Adhesion G-protein coupled receptor V1 (Adgrv1) in Mus musculus [Q8VHN7]

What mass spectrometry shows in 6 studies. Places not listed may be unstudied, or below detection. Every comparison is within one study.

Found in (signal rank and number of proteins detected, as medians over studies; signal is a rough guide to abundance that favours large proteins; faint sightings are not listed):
* cortical GFP-negative cells: rank 1100 of 3900 (2 studies, 590 to 1500)
* striatum: rank 4600 of 7800 (1 study)

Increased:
* medium conditioned for 24 h by gonadal white adipose tissue adipocytes from high-fat-diet-fed mice | medium from Atg7 knockout adipocytes vs medium from wild type adipocytes, both on high-fat diet | 2.2x (n=4)

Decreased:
* decellularized extracellular matrix of colon from mice | DSS colitis day 10 vs healthy | quantified only in healthy (n=5)
* decellularized extracellular matrix of colon from mice | DSS colitis day 38 vs healthy | quantified only in healthy (n=5)

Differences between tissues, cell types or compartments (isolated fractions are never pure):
* Mus musculus | GFP-positive interneurons vs GFP-negative cells, both sham | 1.5x lower (n=6)
* mouse neural stem cells | nucleus vs cytosol | 2.4x lower (n=4)